Bos taurus THEM6, Protein THEM6

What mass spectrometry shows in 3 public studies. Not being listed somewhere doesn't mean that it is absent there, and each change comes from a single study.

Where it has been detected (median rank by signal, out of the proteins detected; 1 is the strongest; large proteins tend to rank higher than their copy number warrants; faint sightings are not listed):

• arcuate nucleus; no. 1500 of 4300 (1 study)
• kidney; no. 3400 of 5200 (1 study)

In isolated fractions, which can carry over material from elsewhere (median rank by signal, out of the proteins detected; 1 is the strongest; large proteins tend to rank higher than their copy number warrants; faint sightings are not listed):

• rod outer segments, membranes; no. 780 of 2900 (1 study)